HAL3A Phosphopantothenoylcysteine decarboxylase, Arabidopsis thaliana

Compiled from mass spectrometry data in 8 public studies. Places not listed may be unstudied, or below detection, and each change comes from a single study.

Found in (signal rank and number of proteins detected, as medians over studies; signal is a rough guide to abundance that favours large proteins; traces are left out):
- root; no. 3200 of 7600 (3 studies, 2700 to 4200)
- seed; no. 3400 of 7800 (1 study)
- shoot; no. 3400 of 6100 (2 studies, 2700 to 4100)
- cultured cells; no. 3200 of 5100 (2 studies, 2000 to 4400)

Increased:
- seeds of Arabidopsis thaliana accession Cvi-0 vs seeds of Arabidopsis thaliana accession Col-0; Cvi-0 vs Col-0, imbibed seeds, monosomal fraction: 3.7-fold (n=3)
- Arabidopsis thaliana Col-0 plants; nitrogen starvation vs control with nitrogen: 2.4-fold (n=4)
- Arabidopsis thaliana plants; nitrogen starvation vs control with nitrogen, in atg7 knockout: 1.6-fold (n=4)

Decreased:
- Arabidopsis thaliana plants; carbon starvation vs control with carbon, in atg7 knockout: 2.4-fold (n=4)